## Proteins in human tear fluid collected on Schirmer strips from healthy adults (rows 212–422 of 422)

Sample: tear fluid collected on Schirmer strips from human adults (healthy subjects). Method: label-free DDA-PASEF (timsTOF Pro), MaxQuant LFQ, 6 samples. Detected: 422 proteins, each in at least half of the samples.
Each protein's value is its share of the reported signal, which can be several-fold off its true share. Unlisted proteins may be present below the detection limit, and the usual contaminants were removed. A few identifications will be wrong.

gene_name,abundance (%)
LAP3,0.028
IGHG2,0.028
AGR2,0.027
IGHV3-49,0.027
LDHB,0.027
DPP3,0.026
HSPA5,0.026
ARPC4,0.026
GANAB,0.026
CAPNS1,0.026
QSOX1,0.026
CAPZA1,0.025
TSTD1,0.025
RNASE4,0.025
CAPN2,0.025
AHCY,0.025
PSMA2,0.024
LXN,0.024
SERPINB5,0.024
PRKCSH,0.023
PSMB3,0.023
GMDS,0.023
YWHAQ,0.023
FGG,0.023
RNASET2,0.022
APOD,0.022
PYGL,0.022
RPSA,0.022
ABHD14B,0.022
IGKV1-5,0.021
NDRG2,0.021
HSP90AB1,0.021
ATIC,0.021
IGHV5-51/IGHV5-10-1,0.021
TYMP,0.02
BDH2,0.02
PPA1,0.02
NAGK,0.02
GDI2,0.019
AMBP,0.019
RARRES1,0.019
SCIN,0.019
PSMB8,0.019
CAST,0.019
LSR,0.019
RACK1,0.019
APOC3,0.018
PLS3,0.018
EEF1B2,0.018
LRG1,0.018
GLO1,0.018
PGLS,0.017
RPGRIP1,0.017
HBB,0.017
DBI,0.017
APEH,0.017
NPEPPS,0.017
GMPR2,0.017
PRSS8,0.017
SHMT1,0.016
ARHGDIB,0.016
CORO1B,0.016
ORM1,0.016
SET/SETSIP,0.016
NCCRP1,0.016
EIF6,0.015
PSMB4,0.015
PSMB1,0.015
SCRN1,0.015
PDCD6IP,0.015
PEPD,0.015
WFDC2,0.015
CALR,0.015
AHNAK,0.015
NIT2,0.014
PSMB9,0.014
ITIH2,0.014
CTTN,0.014
PCBP1,0.014
PLG,0.014
RCN1,0.014
H2AX/H2AC18/H2AC11/…,0.014
PDXK,0.014
PLIN3,0.014
SOD1,0.013
GNPDA1,0.013
PLOD1,0.013
TBCA,0.013
BLVRB,0.013
APRT,0.013
SERPINC1,0.013
RAN,0.013
HMGB1/HMGB1P1,0.013
ALAD,0.012
HINT1,0.012
KRT7,0.012
CD59,0.012
CRYZ,0.012
FGA,0.012
PSMB2,0.012
ACO1,0.012
NANS,0.012
CHMP4B,0.011
DDT/DDTL,0.011
C11orf54,0.011
ADIRF,0.011
ACTR3,0.011
AGT,0.011
COMT,0.011
CTSZ,0.011
PSME2,0.011
LASP1,0.011
CARHSP1,0.011
AKR7A2/AKR7L,0.01
CRABP2,0.01
EIF5A/EIF5A2/EIF5AL1,0.01
VIM,0.01
ALDH1L1,0.0099
GALM,0.0098
EEF1G,0.0098
CORO1A,0.0095
ITIH1,0.0094
ARPC2,0.0094
RPL18,0.0093
CTSC,0.009
H4C1,0.0089
CAPZA2,0.0089
TPM3/TPM2/TPM1,0.0088
RAC1/RAC2/RAC3,0.0088
PDIA3,0.0087
HEXB,0.0086
DAG1,0.0086
TXNL1,0.0086
PREP,0.0084
HNRNPA2B1,0.0083
APOBEC3A/APOBEC3B,0.0082
MUC5AC,0.0082
PFKL,0.008
ANP32A,0.0079
C4B/C4A,0.0077
HSPA4,0.0074
UGP2,0.0073
ANXA4,0.0073
KYNU,0.0072
PSMB10,0.0072
GDI1,0.0071
SOD3,0.007
GRHPR,0.007
CANT1,0.007
PHGDH,0.0069
AFM,0.0069
GPX3,0.0069
TUBB/TUBB2A,0.0068
RPS8,0.0068
ADK,0.0067
EIF4A1/EIF4A2,0.0067
CAND1,0.0067
PA2G4,0.0066
PAFAH1B2,0.0066
EEF1D,0.0065
PHYHD1,0.0065
G6PD,0.0065
MYH9,0.0065
GFPT1,0.0065
FLNB,0.0063
PSMB6,0.0063
HRG,0.0062
CLTC,0.0062
GALNT6,0.0061
RAB7A,0.0059
CCT8,0.0058
MDH2,0.0057
GPD1L,0.0057
PPP2CA/PPP2CB,0.0055
SCRN2,0.0054
RPL7A,0.0053
TAX1BP3,0.0051
PYGB,0.0051
PGM1,0.0051
PPP1CB/PPP1CA/PPP1CC,0.0051
FH,0.0051
ITIH4,0.005
MVP,0.005
GSTO1,0.005
NUDT5,0.0048
RANBP1,0.0048
LANCL1,0.0047
ARPC1B,0.0047
RAB11A/RAB11B,0.0046
HNRNPD,0.0045
SLC12A2,0.0045
QDPR,0.0045
RPL5,0.0044
IQGAP1,0.0044
PPP2R2A,0.0043
ELANE,0.0043
NQO1,0.0042
A2M,0.004
HTRA1,0.004
CAPZB,0.004
MANBA,0.0038
PPP2R1A,0.0038
APEX1,0.0035
GRN,0.0032
ACTR2,0.0031
CTSS,0.003
SERPINB6,0.0029
EIF4H,0.0028
PPL,0.0021
ANXA11,0.002
NIBAN1,0.0013